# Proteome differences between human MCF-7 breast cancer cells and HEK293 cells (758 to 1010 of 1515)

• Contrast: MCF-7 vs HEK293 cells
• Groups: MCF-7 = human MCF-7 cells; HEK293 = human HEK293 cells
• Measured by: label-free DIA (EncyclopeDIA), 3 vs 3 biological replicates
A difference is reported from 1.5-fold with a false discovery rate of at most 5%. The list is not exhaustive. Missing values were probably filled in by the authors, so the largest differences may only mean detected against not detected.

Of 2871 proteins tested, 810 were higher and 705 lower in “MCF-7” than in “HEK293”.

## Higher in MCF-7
Gene	Accession	Protein name	Fold change
HNRNPH2	P55795	Heterogeneous nuclear ribonucleoprotein H2	2.8-fold
SPTBN2	O15020	Spectrin beta chain, non-erythrocytic 2	2.8-fold
ERP44	Q9BS26	Endoplasmic reticulum resident protein 44	2.8-fold
RAB31	Q13636	Ras-related protein Rab-31	2.8-fold
DDB2	Q92466	DNA damage-binding protein 2	2.8-fold
ECI1	P42126	Enoyl-CoA delta isomerase 1, mitochondrial	2.8-fold
SPTLC1	O15269	Serine palmitoyltransferase 1	2.8-fold
CTTN	Q14247	Src substrate cortactin	2.7-fold
NUCB1	Q02818	Nucleobindin-1	2.7-fold
CAT	P04040	Catalase	2.7-fold
WFS1	O76024	Wolframin	2.7-fold
RAB35	Q15286	Ras-related protein Rab-35	2.7-fold
NAPA	P54920	Alpha-soluble NSF attachment protein	2.7-fold
GAA	P10253	Lysosomal alpha-glucosidase	2.7-fold
MTCH2	Q9Y6C9	Mitochondrial carrier homolog 2	2.7-fold
NARS2	Q96I59	Asparaginyl-tRNA synthetase	2.7-fold
ARFIP2	P53365	Arfaptin-2	2.7-fold
COMT	P21964	Catechol O-methyltransferase	2.7-fold
HDGF	P51858	Hepatoma-derived growth factor	2.7-fold
SERPINH1	P50454	Serpin H1	2.7-fold
RRBP1	Q9P2E9	Ribosome-binding protein 1	2.7-fold
ATAD2	Q6PL18	ATPase family AAA domain-containing protein 2	2.7-fold
FLNB	O75369	Filamin-B	2.6-fold
REEP5	Q00765	Receptor expression-enhancing protein 5	2.6-fold
TDRKH	Q9Y2W6	Tudor and KH domain-containing protein	2.6-fold
OGFR	Q9NZT2	Opioid growth factor receptor	2.6-fold
EARS2	Q5JPH6	Nondiscriminating glutamyl-tRNA synthetase EARS2, mitochondrial	2.6-fold
TIMM9	Q9Y5J7	Mitochondrial import inner membrane translocase subunit Tim9	2.6-fold
ACOX1	Q15067	Peroxisomal acyl-coenzyme A oxidase 1	2.6-fold
FLYWCH2	Q96CP2	FLYWCH family member 2	2.6-fold
CPM	P14384	Carboxypeptidase M	2.6-fold
ALDH4A1	P30038	Delta-1-pyrroline-5-carboxylate dehydrogenase, mitochondrial	2.6-fold
HSPA5	P11021	Endoplasmic reticulum chaperone BiP	2.6-fold
BANF1	O75531	Barrier-to-autointegration factor	2.6-fold
NRAS	P01111	GTPase NRas	2.6-fold
PLPBP	O94903	Pyridoxal phosphate homeostasis protein	2.6-fold
DSTN	P60981	Destrin	2.5-fold
NIT2	Q9NQR4	Omega-amidase NIT2	2.5-fold
FDXR	P22570	NADPH:adrenodoxin oxidoreductase, mitochondrial	2.5-fold
MUC5AC	P98088	Mucin-5AC	2.5-fold
TEX264	Q9Y6I9	Testis-expressed protein 264	2.5-fold
LYPLA1	O75608	Acyl-protein thioesterase 1	2.5-fold
LASP1	Q14847	LIM and SH3 domain protein 1	2.5-fold
GLRX5	Q86SX6	Glutaredoxin-related protein 5, mitochondrial	2.5-fold
GLB1	P16278	Beta-galactosidase	2.5-fold
EHD1	Q9H4M9	EH domain-containing protein 1	2.5-fold
KANK2	Q63ZY3	KN motif and ankyrin repeat domain-containing protein 2	2.5-fold
HADHA	P40939	Trifunctional enzyme subunit alpha, mitochondrial	2.5-fold
TNS3	Q68CZ2	Tensin-3	2.5-fold
TMED10	P49755	Transmembrane emp24 domain-containing protein 10	2.5-fold
PTRH2	Q9Y3E5	Peptidyl-tRNA hydrolase 2, mitochondrial	2.5-fold
MARK2	Q7KZI7	Serine/threonine-protein kinase MARK2	2.5-fold
CCDC47	Q96A33	PAT complex subunit CCDC47	2.5-fold
SUCLG1	P53597	Succinate--CoA ligase [ADP/GDP-forming] subunit alpha, mitochondrial	2.5-fold
FAF2	Q96CS3	FAS-associated factor 2	2.5-fold
PNPO	Q9NVS9	Pyridoxine-5'-phosphate oxidase	2.5-fold
ALCAM	Q13740	CD166 antigen	2.5-fold
SLC25A1	P53007	Tricarboxylate transport protein, mitochondrial	2.5-fold
HADHB	P55084	Trifunctional enzyme subunit beta, mitochondrial	2.4-fold
RAB1A	P62820	Ras-related protein Rab-1A	2.4-fold
FDX1	P10109	Adrenodoxin, mitochondrial	2.4-fold
LAMTOR1	Q6IAA8	Ragulator complex protein LAMTOR1	2.4-fold
TNKS1BP1	Q9C0C2	182 kDa tankyrase-1-binding protein	2.4-fold
MESD	Q14696	LRP chaperone MESD	2.4-fold
GOLGA2	Q08379	Golgin subfamily A member 2	2.4-fold
CYCS	P99999	Cytochrome c	2.4-fold
RAP2C	Q9Y3L5	Ras-related protein Rap-2c	2.4-fold
GRN	P28799	Progranulin	2.4-fold
TOP2B	Q02880	DNA topoisomerase 2-beta	2.4-fold
HYOU1	Q9Y4L1	Hypoxia up-regulated protein 1	2.4-fold
ERGIC1	Q969X5	Endoplasmic reticulum-Golgi intermediate compartment protein 1	2.4-fold
SCRN2	Q96FV2	Secernin-2	2.4-fold
PGD	P52209	6-phosphogluconate dehydrogenase, decarboxylating	2.4-fold
BID	P55957	BH3-interacting domain death agonist	2.4-fold
FKBP15	Q5T1M5	FK506-binding protein 15	2.4-fold
RMDN3	Q96TC7	Regulator of microtubule dynamics protein 3	2.4-fold
NAGA	P17050	Alpha-N-acetylgalactosaminidase	2.4-fold
SCYL1	Q96KG9	N-terminal kinase-like protein	2.4-fold
MECP2	P51608	Methyl-CpG-binding protein 2	2.4-fold
UQCRH	P07919	Cytochrome b-c1 complex subunit 6, mitochondrial	2.3-fold
TXN	P10599	Thioredoxin	2.3-fold
CENPB	P07199	Major centromere autoantigen B	2.3-fold
TRIM25	Q14258	E3 ubiquitin/ISG15 ligase TRIM25	2.3-fold
SRPRB	Q9Y5M8	Signal recognition particle receptor subunit beta	2.3-fold
ARPC3	O15145	Actin-related protein 2/3 complex subunit 3	2.3-fold
ECHS1	P30084	Enoyl-CoA hydratase, mitochondrial	2.3-fold
COPG1	Q9Y678	Coatomer subunit gamma-1	2.3-fold
CIRBP	Q14011	Cold-inducible RNA-binding protein	2.3-fold
EPCAM	P16422	Epithelial cell adhesion molecule	2.3-fold
TSFM	P43897	Elongation factor Ts, mitochondrial	2.3-fold
HMGB1P1	B2RPK0	High mobility group protein B1-like 1	2.3-fold
PPCS	Q9HAB8	Phosphopantothenate--cysteine ligase	2.3-fold
NME3	Q13232	Nucleoside diphosphate kinase 3	2.3-fold
RAE1	P78406	mRNA export factor RAE1	2.3-fold
GNA13	Q14344	Guanine nucleotide-binding protein subunit alpha-13	2.3-fold
NCAM2	O15394	Neural cell adhesion molecule 2	2.3-fold
RAB11FIP1	Q6WKZ4	Rab11 family-interacting protein 1	2.3-fold
P4HB	P07237	Protein disulfide-isomerase	2.3-fold
TOP1	P11387	DNA topoisomerase 1	2.3-fold
TOR1AIP1	Q5JTV8	Torsin-1A-interacting protein 1	2.3-fold
GNAS	Q5JWF2	Guanine nucleotide-binding protein G(s) subunit alpha isoforms XLas	2.3-fold
SLC3A2	P08195	Amino acid transporter heavy chain SLC3A2	2.3-fold
ANXA2P2	A6NMY6	Putative annexin A2-like protein	2.3-fold
ARL1	P40616	ADP-ribosylation factor-like protein 1	2.3-fold
RAB3D	O95716	Ras-related protein Rab-3D	2.3-fold
SLC35B2	Q8TB61	Adenosine 3'-phospho 5'-phosphosulfate transporter 1	2.3-fold
RHOT2	Q8IXI1	Mitochondrial Rho GTPase 2	2.2-fold
CTNNA2	P26232	Catenin alpha-2	2.2-fold
TMCO1	Q9UM00	Calcium load-activated calcium channel	2.2-fold
RDH13	Q8NBN7	Retinol dehydrogenase 13	2.2-fold
FUBP1	Q96AE4	Far upstream element-binding protein 1	2.2-fold
AARS1	P49588	Alanine--tRNA ligase, cytoplasmic	2.2-fold
PFKL	P17858	ATP-dependent 6-phosphofructokinase, liver type	2.2-fold
ANAPC1	Q9H1A4	Anaphase-promoting complex subunit 1	2.2-fold
ALDH5A1	P51649	Succinate-semialdehyde dehydrogenase, mitochondrial	2.2-fold
GOLPH3L	Q9H4A5	Golgi phosphoprotein 3-like	2.2-fold
HSDL2	Q6YN16	Hydroxysteroid dehydrogenase-like protein 2	2.2-fold
RBM12B	Q8IXT5	RNA-binding protein 12B	2.2-fold
NDUFS6	O75380	NADH dehydrogenase [ubiquinone] iron-sulfur protein 6, mitochondrial	2.2-fold
ESYT2	A0FGR8	Extended synaptotagmin-2	2.2-fold
GNB2	P62879	Guanine nucleotide-binding protein G(I)/G(S)/G(T) subunit beta-2	2.2-fold
MAOA	P21397	Amine oxidase [flavin-containing] A	2.2-fold
GLG1	Q92896	Golgi apparatus protein 1	2.2-fold
PYCR1	P32322	Pyrroline-5-carboxylate reductase 1, mitochondrial	2.2-fold
DPM1	O60762	Dolichol-phosphate mannosyltransferase subunit 1	2.2-fold
AP1B1	Q10567	AP-1 complex subunit beta-1	2.2-fold

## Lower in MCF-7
Symbol	Protein id	Protein name	Fold change
NUDCD3	Q8IVD9	NudC domain-containing protein 3	2.1-fold
EIF3L	Q9Y262	Eukaryotic translation initiation factor 3 subunit L	2.1-fold
NMT1	P30419	Glycylpeptide N-tetradecanoyltransferase 1	2.1-fold
WDR3	Q9UNX4	WD repeat-containing protein 3	2.1-fold
LUZP1	Q86V48	Leucine zipper protein 1	2.1-fold
LANCL1	O43813	Glutathione S-transferase LANCL1	2.1-fold
UCK2	Q9BZX2	Uridine-cytidine kinase 2	2.1-fold
PRPSAP2	O60256	Phosphoribosyl pyrophosphate synthase-associated protein 2	2.1-fold
NNMT	P40261	Nicotinamide N-methyltransferase	2.1-fold
MCU	Q8NE86	Calcium uniporter protein, mitochondrial	2.1-fold
CNOT10	Q9H9A5	CCR4-NOT transcription complex subunit 10	2.1-fold
PRRC2A	P48634	Protein PRRC2A	2-fold
TPP2	P29144	Tripeptidyl-peptidase 2	2-fold
PDHX	O00330	Pyruvate dehydrogenase protein X component, mitochondrial	2-fold
NUP93	Q8N1F7	Nuclear pore complex protein Nup93	2-fold
TLN1	Q9Y490	Talin-1	2-fold
GGH	Q92820	Gamma-glutamyl hydrolase	2-fold
HLA-H	P01893	Putative HLA class I histocompatibility antigen, alpha chain H	2-fold
RRM1	P23921	Ribonucleoside-diphosphate reductase large subunit	2-fold
SH3KBP1	Q96B97	SH3 domain-containing kinase-binding protein 1	2-fold
POLR1B	Q9H9Y6	DNA-directed RNA polymerase I subunit RPA2	2-fold
RRAS2	P62070	Ras-related protein R-Ras2	2-fold
SACM1L	Q9NTJ5	Phosphatidylinositol-3-phosphatase SAC1	2-fold
CCT3	P49368	T-complex protein 1 subunit gamma	2-fold
CPOX	P36551	Oxygen-dependent coproporphyrinogen-III oxidase, mitochondrial	2-fold
IGBP1	P78318	Immunoglobulin-binding protein 1	2-fold
DYNC1LI1	Q9Y6G9	Cytoplasmic dynein 1 light intermediate chain 1	2-fold
MON2	Q7Z3U7	Protein MON2 homolog	2-fold
ARL2BP	Q9Y2Y0	ADP-ribosylation factor-like protein 2-binding protein	2-fold
SRSF9	Q13242	Serine/arginine-rich splicing factor 9	2-fold
RGPD3	A6NKT7	RanBP2-like and GRIP domain-containing protein 3	2-fold
EGFR	P00533	Epidermal growth factor receptor	2-fold
DDX17	Q92841	Probable ATP-dependent RNA helicase DDX17	2-fold
NUP107	P57740	Nuclear pore complex protein Nup107	2-fold
CCT4	P50991	T-complex protein 1 subunit delta	2-fold
CCT7	Q99832	T-complex protein 1 subunit eta	2-fold
RBM42	Q9BTD8	RNA-binding protein 42	2-fold
DDX49	Q9Y6V7	Probable ATP-dependent RNA helicase DDX49	2-fold
ANP32E	Q9BTT0	Acidic leucine-rich nuclear phosphoprotein 32 family member E	2-fold
NASP	P49321	Nuclear autoantigenic sperm protein	2-fold
CLIP1	P30622	CAP-Gly domain-containing linker protein 1	2-fold
CCT5	P48643	T-complex protein 1 subunit epsilon	2-fold
NOTCH2	Q04721	Neurogenic locus notch homolog protein 2	2-fold
ZNF598	Q86UK7	E3 ubiquitin-protein ligase ZNF598	2-fold
GIGYF2	Q6Y7W6	GRB10-interacting GYF protein 2	2-fold
PITPNB	P48739	Phosphatidylinositol transfer protein beta isoform	2-fold
EML4	Q9HC35	Echinoderm microtubule-associated protein-like 4	2-fold
PUM1	Q14671	Pumilio homolog 1	2-fold
KPNA2	P52292	Importin subunit alpha-1	2-fold
LUC7L3	O95232	Luc7-like protein 3	2-fold
NUP205	Q92621	Nuclear pore complex protein Nup205	2-fold
PPP1R8	Q12972	Nuclear inhibitor of protein phosphatase 1	1.9-fold
GLRX3	O76003	Glutaredoxin-3	1.9-fold
EXOSC5	Q9NQT4	Exosome complex component RRP46	1.9-fold
STMN1	P16949	Stathmin	1.9-fold
DHX16	O60231	Pre-mRNA-splicing factor ATP-dependent RNA helicase DHX16	1.9-fold
EXOSC7	Q15024	Exosome complex component RRP42	1.9-fold
UBLCP1	Q8WVY7	Ubiquitin-like domain-containing CTD phosphatase 1	1.9-fold
NOC2L	Q9Y3T9	Nucleolar complex protein 2 homolog	1.9-fold
SAFB	Q15424	Scaffold attachment factor B1	1.9-fold
NOP14	P78316	Nucleolar protein 14	1.9-fold
KPNB1	Q14974	Importin subunit beta-1	1.9-fold
COPS8	Q99627	COP9 signalosome complex subunit 8	1.9-fold
FAF1	Q9UNN5	FAS-associated factor 1	1.9-fold
GALNT2	Q10471	Polypeptide N-acetylgalactosaminyltransferase 2	1.9-fold
CLPP	Q16740	ATP-dependent Clp protease proteolytic subunit, mitochondrial	1.9-fold
TOMM34	Q15785	Mitochondrial import receptor subunit TOM34	1.9-fold
TIPRL	O75663	TIP41-like protein	1.9-fold
RANBP2	P49792	E3 SUMO-protein ligase RanBP2	1.9-fold
MTREX	P42285	Exosome RNA helicase MTR4	1.9-fold
XRCC1	P18887	DNA repair protein XRCC1	1.9-fold
GNG12	Q9UBI6	Guanine nucleotide-binding protein G(I)/G(S)/G(O) subunit gamma-12	1.9-fold
PRRC2C	Q9Y520	Protein PRRC2C	1.9-fold
TFAM	Q00059	Transcription factor A, mitochondrial	1.9-fold
NSFL1C	Q9UNZ2	NSFL1 cofactor p47	1.9-fold
SMC2	O95347	Structural maintenance of chromosomes protein 2	1.9-fold
DST	Q03001	Dystonin	1.9-fold
NUP155	O75694	Nuclear pore complex protein Nup155	1.9-fold
EIF4A3	P38919	Eukaryotic initiation factor 4A-III	1.9-fold
PON2	Q15165	Serum paraoxonase/arylesterase 2	1.9-fold
NOL10	Q9BSC4	Nucleolar protein 10	1.9-fold
RPA2	P15927	Replication protein A 32 kDa subunit	1.9-fold
PRC1	O43663	Protein regulator of cytokinesis 1	1.9-fold
TXLNG	Q9NUQ3	Gamma-taxilin	1.9-fold
TRA2A	Q13595	Transformer-2 protein homolog alpha	1.9-fold
TIMM44	O43615	Mitochondrial import inner membrane translocase subunit TIM44	1.9-fold
EMG1	Q92979	Ribosomal RNA small subunit methyltransferase NEP1	1.9-fold
UBE2O	Q9C0C9	(E3-independent) E2 ubiquitin-conjugating enzyme	1.9-fold
RCN2	Q14257	Reticulocalbin-2	1.9-fold
GPKOW	Q92917	G-patch domain and KOW motifs-containing protein	1.9-fold
DNM1L	O00429	Dynamin-1-like protein	1.9-fold
SEPTIN10	Q9P0V9	Septin-10	1.9-fold
HAT1	O14929	Histone acetyltransferase type B catalytic subunit	1.9-fold
HLA-C	P10321	HLA class I histocompatibility antigen, C alpha chain	1.9-fold
IK	Q13123	Protein Red	1.9-fold
DHX57	Q6P158	Putative ATP-dependent RNA helicase DHX57	1.9-fold
AAAS	Q9NRG9	Aladin	1.9-fold
YARS2	Q9Y2Z4	Tyrosine--tRNA ligase, mitochondrial	1.9-fold
CLASP2	O75122	CLIP-associating protein 2	1.9-fold
DDX47	Q9H0S4	Probable ATP-dependent RNA helicase DDX47	1.9-fold
DIS3	Q9Y2L1	Exosome complex exonuclease RRP44	1.9-fold
HMGN4	O00479	High mobility group nucleosome-binding domain-containing protein 4	1.9-fold
WDR36	Q8NI36	WD repeat-containing protein 36	1.9-fold
VCL	P18206	Vinculin	1.9-fold
DCK	P27707	Deoxycytidine kinase	1.9-fold
CYB5R3	P00387	NADH-cytochrome b5 reductase 3	1.9-fold
LARS1	Q9P2J5	Leucine--tRNA ligase, cytoplasmic	1.9-fold
SOD1	P00441	Superoxide dismutase [Cu-Zn]	1.9-fold
WDR18	Q9BV38	WD repeat-containing protein 18	1.9-fold
SLC25A12	O75746	Electrogenic aspartate/glutamate antiporter SLC25A12, mitochondrial	1.9-fold
PWP2	Q15269	Periodic tryptophan protein 2 homolog	1.8-fold
GNA11	P29992	Guanine nucleotide-binding protein subunit alpha-11	1.8-fold
TBCD	Q9BTW9	Tubulin-specific chaperone D	1.8-fold
AFG3L2	Q9Y4W6	Mitochondrial inner membrane m-AAA protease component AFG3L2	1.8-fold
SMAD9	O15198	Mothers against decapentaplegic homolog 9	1.8-fold
VPS26B	Q4G0F5	Vacuolar protein sorting-associated protein 26B	1.8-fold
ZRANB2	O95218	Zinc finger Ran-binding domain-containing protein 2	1.8-fold
LMAN1	P49257	Protein ERGIC-53	1.8-fold
LSM12	Q3MHD2	Protein LSM12	1.8-fold
DDX10	Q13206	Probable ATP-dependent RNA helicase DDX10	1.8-fold
ELOA	Q14241	Elongin-A	1.8-fold
GLS	O94925	Glutaminase kidney isoform, mitochondrial	1.8-fold
WDR12	Q9GZL7	Ribosome biogenesis protein WDR12	1.8-fold
MRE11	P49959	Double-strand break repair protein MRE11	1.8-fold
ATAD1	Q8NBU5	Outer mitochondrial transmembrane helix translocase	1.8-fold
FERMT2	Q96AC1	Fermitin family homolog 2	1.8-fold
MACF1	Q9UPN3	Microtubule-actin cross-linking factor 1, isoforms 1/2/3/4/5	1.8-fold